Title: Rattus norvegicus Slc35a1, Solute carrier family 35 member A1 [A0A0G2JZH4]

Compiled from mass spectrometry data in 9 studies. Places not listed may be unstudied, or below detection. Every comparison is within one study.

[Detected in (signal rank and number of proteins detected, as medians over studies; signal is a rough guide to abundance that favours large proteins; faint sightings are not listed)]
  submandibular gland  #1800 of 4700 (1 study)
  Sertoli cells  #2300 of 4400 (1 study)
  kidney  #3500 of 7600 (2 studies, 3400 to 3600)
  bone marrow mesenchymal stromal cells  #4000 of 7300 (1 study)
  INS-1E cells  #5200 of 10000 (1 study)
  primitive heart tube  #4800 of 7100 (1 study)
  heart primordium  #5000 of 7200 (1 study)

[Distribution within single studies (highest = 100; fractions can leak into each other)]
  fractions of INS-1E cells: membranes 100, whole 42, nucleus 24

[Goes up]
  neonatal rat ventricular myocytes in culture | Tbx18 transduction vs GFP transduction | 1.6-fold (n=5)

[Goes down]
  membrane-enriched fraction of rat L6 myoblast cell line differentiated into myotubes | 3 days of differentiation vs undifferentiated myoblasts | 1.8-fold (n=3)
  membrane-enriched fraction of rat L6 myoblast cell line differentiated into myotubes | 7-day myotubes vs undifferentiated myoblasts | 2.6-fold (n=3)

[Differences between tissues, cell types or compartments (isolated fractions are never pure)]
  Rattus norvegicus INS-1E cells | membrane fraction vs total lysate | 2-fold higher (n=3)
  Rattus norvegicus INS-1E cells | nucleus vs total lysate | 1.8-fold lower (n=3)